== L1TD1-GFP versus GFP-alone affinity purification from human atypical teratoid rhabdoid tumor (USP7-ATRT) cells ==

L1TD1 is an RNA-binding protein typical of embryonic stem cells that is also expressed in some embryonal brain tumors. Cells of a patient-derived atypical teratoid rhabdoid tumor line were transduced with lentivirus carrying either GFP-tagged L1TD1 or GFP alone. GFP-Trap beads were then used to pull down the tagged protein and anything bound to it. Proteins retrieved with the L1TD1 bait are compared against those retrieved with GFP alone, which marks nonspecific binding to the beads and tag.

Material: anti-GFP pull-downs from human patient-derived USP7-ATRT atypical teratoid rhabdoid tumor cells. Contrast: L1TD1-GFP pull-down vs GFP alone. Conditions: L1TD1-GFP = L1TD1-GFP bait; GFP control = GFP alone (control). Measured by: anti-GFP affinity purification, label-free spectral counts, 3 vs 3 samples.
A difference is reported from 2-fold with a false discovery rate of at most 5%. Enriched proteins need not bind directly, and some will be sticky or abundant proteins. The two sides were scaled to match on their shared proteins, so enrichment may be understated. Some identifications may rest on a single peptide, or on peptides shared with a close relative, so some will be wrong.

Of 2830 proteins tested, 1 was enriched.

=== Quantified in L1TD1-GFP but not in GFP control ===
L1TD1: 3/3 replicates.

L1TD1 itself, the bait, stood out from the GFP-alone background, which confirms that the tagged protein was captured.